Nuclear migration and anchoring protein unc-84 (unc-84) in Caenorhabditis elegans

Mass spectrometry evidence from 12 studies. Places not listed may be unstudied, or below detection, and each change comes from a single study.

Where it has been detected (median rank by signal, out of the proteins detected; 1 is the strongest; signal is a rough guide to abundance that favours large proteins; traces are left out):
whole animal [#2200 of 6000 (1 study)]
young adult [#2500 of 5200 (2 studies, 2400 to 2600)]
whole organism [#2200 of 3800 (3 studies, 1800 to 2900)]
whole body [#3500 of 5200 (2 studies, 3300 to 3600)]
L4 larva [#4100 of 6000 (1 study)]

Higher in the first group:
day 6 vs day 0, wild type [insoluble protein aggregates from Caenorhabditis elegans]: 7.6x (n=3)
ufd-3 mutant vs wild type [whole Caenorhabditis elegans worms]: 1.5x (n=3)
day 15 vs day 1 of adulthood, wild type [whole adult C. elegans worms]: 1.9x (n=4)

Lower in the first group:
daf-2(e1370) vs wild type, both at day 15 of adulthood [whole adult C. elegans worms]: 2.7x (n=4)

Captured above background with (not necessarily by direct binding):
SUTU-7::TurboID pull-down vs rab-3 promoter TurboID control pull-down [streptavidin pull-downs from whole-worm lysates of Caenorhabditis elegans]: 13x (n=3)